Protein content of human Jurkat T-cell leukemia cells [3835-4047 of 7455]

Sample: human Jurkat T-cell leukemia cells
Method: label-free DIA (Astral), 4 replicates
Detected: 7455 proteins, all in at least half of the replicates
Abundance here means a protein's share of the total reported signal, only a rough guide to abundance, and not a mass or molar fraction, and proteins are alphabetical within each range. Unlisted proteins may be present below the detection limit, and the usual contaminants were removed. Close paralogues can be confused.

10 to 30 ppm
ABCB8; ABLIM1; ABR; ACOT8; ACOX3; ACSF2; AFG2B; ALG2; ALG6; ANAPC2; ARHGAP19; ARK2N; ARL6IP6; ATG2A; ATG5.
ATPAF2; AURKB; AVEN; AVL9; B4GAT1; BRCA1; BRD1; BST2; C1orf122; CALD1; CBLL1; CBX6; CCDC167; CCNA2; CCP110.
CD48; CD9; CD99; CDCA2; CDK12; CEBPB; CENPF; CEP350; CEPT1; CHAF1A; CHD2; CHML; CHURC1; CNN3; COG7.
COPE; COQ9; CTH; CUEDC2; CYFIP1; DAB2; DDX59; DERL3/DERL2; DGKZ; DIDO1; DLGAP5; DOCK11; DTD1; DUS1L; DYNC1LI2.
EEF2K; EHBP1; EIF4ENIF1; ELP4; ERCC3; FASTKD5; FAT3; FLAD1; FSD1; GAN; GCA; GGA2; GMNN; GNB1L; GPT2.
GTF3C3; H6PD; HAUS5; HAUS8; HERC1; HERC4; HERC5; HMGCL; HS1BP3; INPP5K; IRF2BPL; KNTC1; LAMTOR1; LDAH; LRRC57.
MAN2B1; MAP2K7; MCCC1; MED14; MED16; MED27; MED30; METTL2B; MLYCD; MOB2; MRE11; MRPL33; MRPL34; MTF2; MTMR1.
MYOF; MZT2B/MZT2A; NARS2; NCOA6; NDUFAF1; NEPRO; NFKB2; NFKBIA; NFKBIB; NFYA; NIBAN2; NRDE2; NSUN6; PAXIP1; PCNT.
PDCD7; PFKFB2; PGM2L1; PHF10; PHF3; PIBF1; PIEZO1; PIK3C3; PIP4K2C; PITPNM1; PLEKHA2; POLR3B; PPIL2; PPP4R1; PRKAR1B.
PRKCQ; PRMT7; PRPF18; PRRC2B; PTGR3; PXMP2; RAB11FIP1; RAB5B; RAF1; RALGAPB; RAP2B; RBM7; REL; RFTN1; RNF126.
RPAP3; RPP38; RPS6KB1; RPTOR; RPUSD3; RSRC2; SAP130; SAP30; SCAF8; SFT2D2; SGF29; SIRT1; SKIC3; SLC16A7; SLC25A29.
SLC35A4; SLC38A1; SMAD5/SMAD1; SPC24; SPEN; SRXN1; STAG1; STEEP1; STK10; STX8; SUMF2; TAF6L; TARS2; TBC1D13; TBC1D25.
TBCC; TBK1; TCP11L1; TDP1; TMEM209; TMEM41B; TMEM87A; TMUB1; TOP3B; TRAPPC12; TSPAN3; TSPYL1; TSR3; TUBGCP4; TYW3.
UACA; UBAC2; UBIAD1; UNK; USP3; VIPAS39; WDR44; WDR47; WIZ; ZBTB1; ZFAND6; ZFC3H1; ZMYM2; ZMYM4; ZNF346.
ZNF428; ZNF711; ZWINT.